**MIF4GD, MIF4G domain-containing protein in Homo sapiens**

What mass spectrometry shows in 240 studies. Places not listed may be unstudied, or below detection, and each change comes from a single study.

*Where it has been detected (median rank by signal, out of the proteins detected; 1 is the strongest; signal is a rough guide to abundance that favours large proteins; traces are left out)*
  head and neck squamous cell carcinoma tumor [no. 1100 of 9200 (1 study)]
  JJN-3 cells [no. 2100 of 8400 (1 study)]
  LX-2 cells [no. 2200 of 7300 (2 studies, 1800 to 2600)]
  CHME3 cells [no. 1700 of 3800 (1 study)]
  iPSC-derived microglia [no. 2200 of 6500 (1 study)]
  soleus muscle [no. 2100 of 5800 (1 study)]
  kidney tubular epithelial cells [no. 3200 of 9200 (1 study)]
  monocyte-derived macrophages [no. 2400 of 5000 (2 studies, 1300 to 3500)]
  BT-20 cells [no. 3100 of 8100 (1 study)]
  lymphoma cell lines [no. 3300 of 9100 (1 study)]
  skin fibroblasts [no. 2900 of 6800 (2 studies, 1900 to 4000)]
  platelets [no. 2100 of 3500 (3 studies, 1200 to 2700)]
  1321N1 cells [no. 3700 of 11000 (1 study)]
  ARPE-19 cells [no. 3300 of 8300 (1 study)]
  Burkitt lymphoma tumor [no. 2500 of 4900 (1 study)]
  iPSC-derived dopaminergic neurons [no. 3500 of 8800 (1 study)]
  Kasumi-1 cells [no. 2500 of 4500 (3 studies, 1900 to 4100)]
  NCI-H929 cells [no. 3500 of 8500 (1 study)]
  T47D cells [no. 3000 of 6400 (2 studies, 3000 to 3100)]
  CD34+ hematopoietic stem/progenitor cells [no. 3300 of 7000 (1 study)]
  melanoma [no. 3400 of 7300 (1 study)]
  SK-N-BE(2) cells [no. 3400 of 7600 (1 study)]
  NALM-6 cells [no. 3600 of 8100 (1 study)]
  SNU-C5 cells (Homo sapiens with Escherichia coli) [no. 3800 of 9100 (1 study)]
  monocytes [no. 2500 of 3900 (1 study)]
  A549 cells (Homo sapiens with Influenza B virus) [no. 2900 of 5300 (1 study)]
  differentiated neural progenitor cells [no. 3100 of 5900 (1 study)]
  SNU-C5 cells [no. 3600 of 8000 (1 study)]
  peripheral blood mononuclear cells [no. 3300 of 6500 (2 studies, 3100 to 3500)]
  TEX cells [no. 3400 of 6800 (1 study)]
  HMy2.C1R cells [no. 3600 of 7700 (1 study)]
  JeKo-1 cells [no. 3100 of 5500 (1 study)]
  MOLT-4 cells [no. 3200 of 6100 (1 study)]
  22Rv1 cells [no. 3200 of 6100 (2 studies, 3100 to 3400)]
  iPSC-derived macrophages [no. 3300 of 6400 (2 studies, 750 to 5900)]
  LS1034 cells [no. 3700 of 7900 (1 study)]
  telencephalic organoids [no. 3200 of 5900 (1 study)]
  HFFF2 cells [no. 3500 of 6700 (1 study)]
  A549-hACE2 cells (Homo sapiens with Severe acute respiratory syndrome coronavirus 2) [no. 3500 of 6700 (1 study)]
  A549-hACE2 cells [no. 3500 of 6700 (1 study)]
  bone marrow mesenchymal stromal cells [no. 3300 of 5800 (1 study)]
  leukemic stem/progenitor cells [no. 3800 of 7800 (1 study)]
  OCI-AML2 cells [no. 3100 of 5200 (2 studies, 2700 to 3600)]
  keratinocytes [no. 2700 of 4000 (1 study)]
  iPSC-derived midbrain progenitor cells [no. 3600 of 6700 (1 study)]
  THP-1 cells [no. 3400 of 6100 (3 studies, 2600 to 4200)]
  OCI-AML3 cells [no. 3400 of 6000 (1 study)]
  embryoid bodies [no. 4300 of 9500 (1 study)]
  K562 cells [no. 3900 of 7700 (5 studies, 3600 to 5600)]
  SD-1 cells [no. 3400 of 5700 (1 study)]
  COR-L24 cells [no. 4200 of 8500 (1 study)]
  293T cells (Homo sapiens with Severe acute respiratory syndrome coronavirus 2) [no. 4000 of 7600 (1 study)]
  lung [no. 4600 of 9800 (2 studies, 4100 to 5100)]
  Jurkat cells [no. 4000 of 7500 (5 studies, 3000 to 5500)]
  MRC-5 cells [no. 3600 of 5900 (1 study)]
  iPSC-derived midbrain dopaminergic neurons [no. 3900 of 6800 (2 studies, 3500 to 4200)]
  293T cells [no. 4100 of 7600 (1 study)]
  TT cells [no. 4200 of 8100 (1 study)]
  A549 cells [no. 4100 of 7300 (13 studies, middle half 3800 to 4600)]
  neural progenitor cells [no. 3600 of 5700 (1 study)]
  MRC-5 cells (Homo sapiens with Simian adenovirus Y25 with Severe acute respiratory syndrome coronavirus 2) [no. 3600 of 5900 (1 study)]
  mobilized peripheral blood CD34+ cells [no. 4300 of 8300 (1 study)]
  RC-K8 cells [no. 4200 of 7800 (1 study)]
  SK-OV-3 cells [no. 3300 of 4800 (1 study)]
  choroid plexus organoids [no. 3800 of 6300 (1 study)]
  microglia [no. 4100 of 7200 (1 study)]
  patient-derived tumoroids [no. 3900 of 6600 (1 study)]
  A549 cells (Homo sapiens with Simian adenovirus Y25 with Severe acute respiratory syndrome coronavirus 2) [no. 3800 of 6400 (1 study)]
  retinal pigment epithelium [no. 4100 of 7100 (1 study)]
  A549 cells (Homo sapiens with Influenza A virus) [no. 4200 of 7300 (2 studies, 3800 to 4500)]
  induced pluripotent stem cells [no. 4800 of 9600 (3 studies, 4100 to 5500)]
  cancer cell lines [no. 4000 of 6600 (1 study)]
  HAP1 cells [no. 4100 of 7200 (7 studies, 2600 to 5300)]
  MDA-MB-468 cells [no. 4000 of 6700 (3 studies, 2800 to 5500)]
  MV4-11 cells [no. 4100 of 7000 (4 studies, 2400 to 5000)]
  HL-60 cells [no. 3600 of 5500 (2 studies, 3500 to 3800)]
  cultured cancer cells [no. 4500 of 8300 (1 study)]
  SUM159PT cells [no. 4200 of 7200 (1 study)]
  SIG-M5 cells [no. 3800 of 5800 (1 study)]
  Ewing sarcoma cells [no. 4200 of 7300 (1 study)]
  HaCaT cells [no. 4300 of 7500 (2 studies, 4000 to 4500)]
  MD55A3 cells [no. 4300 of 7700 (1 study)]
  A-498 cells [no. 4300 of 7400 (1 study)]
  OCI-AML5 cells [no. 3800 of 5900 (1 study)]
  HepG2 cells [no. 4400 of 8000 (4 studies, 3800 to 4900)]
  LS180 cells [no. 5200 of 11000 (1 study)]
  SH-SY5Y cells [no. 4600 of 8400 (5 studies, 4100 to 5800)]
  LP-1 cells [no. 4500 of 8100 (1 study)]
  liver spheroids [no. 3800 of 5900 (1 study)]
  fibroblasts [no. 4100 of 6800 (1 study)]
  KG-1a cells [no. 3900 of 6000 (1 study)]
  HFFF-TERT fibroblasts (Homo sapiens with Human betaherpesvirus 5) [no. 4000 of 6200 (1 study)]
  AML cells [no. 4000 of 6300 (2 studies, 3800 to 4200)]
  cardiac endothelial cells [no. 4600 of 8400 (1 study)]
  MCF-7 cells [no. 4300 of 7400 (8 studies, middle half 4100 to 4600)]
  HUVEC-CS cells [no. 3900 of 5900 (1 study)]
  T cells [no. 3700 of 5400 (1 study)]
  ME-1 cells [no. 3800 of 5800 (1 study)]
  germinal vesicle oocytes [no. 3900 of 6000 (1 study)]
  SKM-1 cells [no. 3900 of 6000 (1 study)]
  HT-1080 cells [no. 4800 of 8900 (1 study)]
  NB4 cells [no. 3900 of 6000 (1 study)]
  glioblastoma cells [no. 4800 of 8700 (2 studies, 4100 to 5400)]
  pancreatic neuroendocrine neoplasm [no. 4300 of 7000 (1 study)]
  double-positive cells [no. 3900 of 5800 (1 study)]
  HaCaT cells (Homo sapiens with Human alphaherpesvirus 1) [no. 4200 of 6600 (1 study)]
  dermal fibroblasts [no. 4300 of 7100 (2 studies, 3500 to 5200)]
  MIA PaCa-2 cells [no. 4000 of 6100 (3 studies, 3800 to 4100)]
  pancreatic tumor [no. 4700 of 8200 (2 studies)]
  neurons [no. 3900 of 5800 (1 study)]
  synovial membrane [no. 4300 of 7000 (1 study)]
  ML-2 cells [no. 4000 of 5800 (1 study)]
  OPM-2 cells [no. 4700 of 8100 (1 study)]
  A673 cells [no. 4100 of 6300 (1 study)]
  Calu-3 cells (Homo sapiens with Severe acute respiratory syndrome coronavirus 2) [no. 4600 of 7500 (2 studies, 4500 to 4600)]
  breast tumor [no. 4300 of 6700 (1 study)]
  EOL-1 cells [no. 4000 of 5900 (1 study)]
  iPSC-derived astrocytes (Homo sapiens with JC polyomavirus) [no. 4600 of 7600 (1 study)]
  SW620 cells [no. 4700 of 7900 (1 study)]
  liver endothelial cells [no. 4900 of 8400 (1 study)]
  pancreatic cancer cells [no. 4400 of 7000 (2 studies, 3800 to 5100)]
  LNCaP AI cells [no. 4400 of 6700 (1 study)]
  cancer-associated fibroblasts [no. 4400 of 6700 (2 studies, 4300 to 4400)]
  DLD-1 cells [no. 5000 of 8900 (3 studies, 2700 to 5800)]
  GAMG cells [no. 4400 of 7000 (2 studies, 4300 to 4500)]
  osteoblasts [no. 4500 of 7100 (1 study)]
  fibroblasts (Homo sapiens with Human betaherpesvirus 5) [no. 4400 of 6900 (1 study)]
  GSC456 glioblastoma stem cells [no. 4500 of 7000 (1 study)]
  QBI-293 cells [no. 4500 of 7000 (1 study)]
  dermal microvascular endothelial cells [no. 4400 of 6700 (2 studies, 4300 to 4600)]
  Mono-Mac-6 cells [no. 4200 of 6000 (1 study)]
  Huh7 cells (Homo sapiens with Severe acute respiratory syndrome coronavirus 2) [no. 4700 of 7600 (1 study)]
  cerebral organoids [no. 4700 of 7500 (3 studies, 3100 to 4800)]
  SK-MEL-28 cells [no. 5600 of 11000 (1 study)]
  Huh7 cells [no. 5200 of 9200 (2 studies, 4800 to 5700)]
  lung endothelial cells [no. 5000 of 8500 (1 study)]
  SW480 cells [no. 5000 of 8500 (3 studies, 3200 to 6300)]
  tumor [no. 4300 of 6200 (1 study)]
  embryonic stem cells [no. 5200 of 9000 (3 studies, 3000 to 5400)]
  foreskin fibroblasts [no. 5200 of 9000 (1 study)]
  giant cell tumor of bone cells [no. 4600 of 7000 (1 study)]
  HCT116 cells [no. 4700 of 7400 (7 studies, 3000 to 6100)]
  DAOY cells [no. 4600 of 7000 (1 study)]
  aortic endothelial cells [no. 5100 of 8600 (1 study)]
  kidney endothelial cells [no. 5100 of 8500 (1 study)]
  trophectoderm-like cells [no. 5100 of 8600 (1 study)]
  MM.1S cells [no. 4600 of 7000 (3 studies, 3200 to 5000)]
  SNU-423 cells [no. 4500 of 6600 (1 study)]
  MEL202 R625G-DEG cells [no. 4900 of 7900 (1 study)]
  OVCAR-8 cells [no. 4500 of 6600 (1 study)]
  HEK293 cells [no. 4800 of 7400 (12 studies, middle half 4000 to 5200)]
  endothelial colony forming cells [no. 5100 of 8300 (1 study)]
  HFFF2 cells (Homo sapiens with Human betaherpesvirus 5) [no. 4600 of 6800 (1 study)]
  blood outgrowth endothelial cells [no. 5100 of 8300 (1 study)]
  HEK293T cells [no. 4900 of 7700 (4 studies, 1300 to 5900)]
  PC-3 cells [no. 5100 of 8300 (2 studies, 4700 to 5500)]
  NCI-H1568 cells [no. 4800 of 7200 (1 study)]
  placenta barrier model [no. 4700 of 7000 (1 study)]
  brain endothelial cells [no. 5200 of 8500 (1 study)]
  SW1990 cells [no. 4700 of 7000 (1 study)]
  BT-549 cells [no. 4800 of 7200 (2 studies, 4600 to 5000)]
  skin organoid epidermis [no. 4800 of 7100 (1 study)]
  MDA-MB-231 cells [no. 5000 of 7700 (5 studies, 3800 to 5500)]
  osteosarcoma cells [no. 4800 of 7100 (1 study)]
  hTERT RPE-1 cells [no. 5000 of 7800 (2 studies, 4900 to 5200)]
  OV81.2 cells [no. 4900 of 7200 (1 study)]
  Flp-In 293 cells [no. 5000 of 7700 (1 study)]
  HMC3 cells [no. 5200 of 8100 (2 studies, 4900 to 5500)]
  T-ALL cells [no. 5000 of 7500 (1 study)]
  prostate cancer organoids [no. 4900 of 7100 (1 study)]
  PANC-1 cells [no. 5300 of 8200 (2 studies, 5100 to 5500)]
  colorectal tumor [no. 5900 of 10000 (1 study)]
  RKO cells [no. 5000 of 7300 (3 studies, 3500 to 5100)]
  induced neurons [no. 5200 of 7600 (1 study)]
  HT-29 cells [no. 5300 of 8000 (2 studies, 4400 to 6200)]
  HUVEC [no. 5700 of 8900 (2 studies, 5300 to 6000)]
  iPSC-derived cardiomyocytes [no. 5600 of 8600 (2 studies, 4100 to 7100)]
  T-REx-293 cells [no. 5700 of 8900 (1 study)]
  LNCaP cells [no. 5700 of 8800 (1 study)]
  HEK293 Flp-In cells [no. 5600 of 8400 (1 study)]
  OCI-Ly1 cells [no. 5500 of 7900 (1 study)]
  NCI-H660 cells [no. 6100 of 9500 (1 study)]
  MAST109 cells [no. 5900 of 8700 (1 study)]
  ovarian tumor [no. 6000 of 8900 (1 study)]
  A375 cells [no. 5900 of 8600 (2 studies, 5500 to 6200)]
  iPSC-derived neural cells [no. 5800 of 8300 (1 study)]
  U2OS cells [no. 5900 of 8700 (3 studies, 4800 to 6100)]
  D283 Med cells [no. 6300 of 9600 (1 study)]
  prefrontal cortex [no. 5900 of 8500 (1 study)]
  KCNR cells [no. 6100 of 8700 (1 study)]
  IMR-90 cells [no. 6100 of 8800 (1 study)]
  Merkel cell carcinoma xenograft tumor (Homo sapiens with Mus musculus) [no. 7400 of 11000 (1 study)]

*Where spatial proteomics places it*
  nucleus [CFBE41o- cells]
  cytosol [NCI-H2009 cells]

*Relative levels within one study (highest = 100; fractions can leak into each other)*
  T47D cells 100, HCC1143 cells 54, BT-20 cells 48, SUM149PT cells 48, down to MCF7 cells 35
  MM1 cells 100, OCI-AML3 cells 82, SD-1 cells 77, OCI-AML2 cells 71, down to UT-7 cells 19
  COR-L24 cells 100, TT cells 90, KYSE-270 cells 26, SU.86.86 cells 22

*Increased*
  human 22Rv1 prostate cancer cells vs human RWPE-1 benign prostate epithelial cells | 22Rv1 prostate cancer cells vs benign RWPE-1 cells, both in MEM | 1.6× (n=3)
  human A673 Ewing sarcoma cells with doxycycline-inducible EWSR1-FLI1 shRNA | doxycycline-induced EWSR1-FLI1 knockdown vs untreated | 1.6× (n=3)
  human ASC/TERT1 adipose-derived mesenchymal stem cells carrying a control shRNA vector | osteogenic induction for 14 days vs growth medium (day 0), control shRNA cells | 1.7× (n=3)
  cultured human cells (FamC set) | Torin vs DMSO | 1.3× (n=4)
  patient-derived GNS166 glioma stem cells cultured as adherent neural stem cell cultures | 5 µM FRB44 vs untreated | 1.5× (n=4)
  patient-derived GNS166 glioma stem cells cultured as adherent neural stem cell cultures | 5 µM FRB56 vs untreated | 1.5× (n=4)
  human iPSC-derived cells carrying doxycycline-inducible NGN2, cultured feeder-free | day 7 of neuronal induction vs undifferentiated iPSCs | 1.7× (n=3)
  human iPSC-derived cardiomyocytes | day 60 vs day 5 of maturation, wild type | 8× (n=3)
  human iPSC-derived cardiomyocytes | day 60 vs day 5 of maturation, cTnC D65A mutant | 2.6× (n=3)
  human MCF-7 breast cancer cells FACS-sorted from 3D spheroids | co-culture with neural progenitor cells vs spheroids alone | 1.3× (n=4)
  human ReNcell neural stem cells differentiated into neurons | day 8 vs day 0 of neuronal induction, 2D culture | 1.4× (n=2)
  human ReNcell neural stem cells differentiated into neurons | day 18 vs day 0 of neuronal induction, 2D culture | 1.3× (n=2)
  human SH-SY5Y neuroblastoma cells | FT671 vs DMSO, undifferentiated | 2.2× (n=3)

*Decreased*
  human A375 melanoma cells | CR-1-31-B (10 nM, 36 h) vs DMSO | quantified only in A375 DMSO (n=4)
  BRAF-inhibitor-resistant human A375R melanoma cells selected with PLX4032 vs human A375 melanoma cells | BRAF-inhibitor-resistant A375R vs parental A375, both DMSO-treated | quantified only in A375 DMSO (n=4)
  human acute myeloid leukaemia cells | TGS1 knockdown vs control shRNA | 1.9× (n=3)
  human CD4+ T cells infected in vitro with wild-type HIV-1 | tazemetostat vs DMSO, wild-type HIV-1 infection | 1.8× (n=6)
  cultured human cells | covalent PIN1 inhibitor CL74 vs DMSO | 1.4× (n=2)
  human HCCLM3 hepatocellular carcinoma cells | TGFB1 (10 ng/mL, 48 h) vs untreated | 1.8× (n=3)
  human HCT116 cells | indisulam (24 h) vs DMSO | 5.4× (n=6)
  human HEK293 cells | BI03058451 (1 µM, 24 h) vs DMSO | 1.3× (n=3)
  human HEK293T cells | chronic heat stress 39 °C for 1 day vs 37 °C, wild type | 1.7× (n=3)
  human Ff-I01 iPSCs differentiated into hepatocyte-like cells in 2D culture | day 7 of differentiation vs day 0 iPSCs | 3.1× (n=3)
  human Ff-I01 iPSCs differentiated into hepatocyte-like cells in 2D culture | day 9 of differentiation vs day 0 iPSCs | 2.5× (n=3)
  human Ff-I01 iPSCs differentiated into hepatocyte-like cells in 2D culture | day 11 of differentiation vs day 0 iPSCs | 2.5× (n=3)
  human Ff-I01 iPSCs differentiated into hepatocyte-like cells in 2D culture | day 13 of differentiation vs day 0 iPSCs | 3.2× (n=3)
  human Ff-I01 iPSCs differentiated into hepatocyte-like cells in 2D culture | day 21 of differentiation vs day 0 iPSCs | 5.8× (n=3)
  human LNCaP cells grown in charcoal-stripped serum medium | 10 nM R1881 vs ethanol vehicle | 1.5× (n=3)
  human LNCaP cells | compound T (48 h) vs DMSO | 2.8× (n=3)
  human MCF7 breast cancer cells | tamoxifen-resistant (TAMR) vs parental, both serum-starved and unstimulated | 2.1× (n=3)
  in vitro polarized macrophages derived from blood monocytes of healthy donors | M1 polarization (LPS + IFN-gamma) vs M2 polarization (IL-4 + IL-13) | 2.2× (n=3)
  human PaTu-8902 pancreatic cancer cells | 500 nM brequinar (7 days) vs DMSO | 1.5× (n=3)
  human PaTu-8902 pancreatic cancer cells | 5 uM brequinar (7 days) vs DMSO | 1.7× (n=3)
  human PC3 cells | compound T (48 h) vs DMSO | 1.6× (n=3)
  human RPE1 cells arrested in G1 with palbociclib | palbociclib alone (enlarged) vs palbociclib plus Torin1 for 6 days | 2.3× (n=3)
  human RPE1 cells arrested in G1 with palbociclib | enlarged cells vs contact-inhibited cells, both in palbociclib for 6 days | 2× (n=3)
  human SEM B-cell acute lymphoblastic leukemia cells carrying an auxin-inducible degron on CTCF | CTCF degradation by IAA (48 h) vs untreated | 1.7× (n=3)
  human SW1222 colorectal cancer cells | hypoxia vs normoxia, both at pH 6.4 | 1.8× (n=3)
  human THP-1 cells | Semliki Forest virus infection vs mock | 1.7× (n=4)
  PMA-differentiated human THP-1 macrophages | MVA infection (12 h) vs mock-infected (12 h) | 1.5× (n=2)
  PMA-differentiated human THP-1 macrophages | MVA infection with cytosine arabinoside (12 h) vs mock-infected (12 h) | 1.3× (n=2)
  human UM-Chor1 chordoma cells expressing Cas9 | TBXT-inhibiting DARPin D4 vs control DARPin E3_5, both with non-targeting sgRNA | 1.7× (n=3)

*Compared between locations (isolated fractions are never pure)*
  Homo sapiens CD4+ T cells | nucleus vs cytosol, resting cells | 5.3× lower (n=3)
  Homo sapiens CD4+ T cells | membrane/organelle fraction vs cytosol, resting cells | 3.3× lower (n=3)
  Homo sapiens | cultured fibroblasts vs cultured keratinocytes | 4.3× lower (n=5)
  Homo sapiens | fibroblast-like synoviocytes vs mesenchymal stromal cells | 2× lower (n=5)